GNPAT – Dihydroxyacetone phosphate acyltransferase, Sus scrofa [A0A287B7T2]

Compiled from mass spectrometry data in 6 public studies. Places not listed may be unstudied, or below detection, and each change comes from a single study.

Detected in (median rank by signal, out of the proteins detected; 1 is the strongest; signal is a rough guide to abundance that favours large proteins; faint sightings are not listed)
anterior pituitary cells; rank 1300 of 6400 (1 study)
sperm; rank 680 of 1700 (1 study)
sperm; rank 870 of 1800 (1 study)
granulosa cells; rank 1600 of 4300 (1 study)
longissimus dorsi muscle; rank 3500 of 5100 (1 study)
pancreatic ductal organoids; rank 5000 of 8300 (1 study)

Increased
6 months vs 0 months old, large-body Lijiang pigs — longissimus dorsi muscle of large-body Lijiang pigs — 1.6-fold (n=3)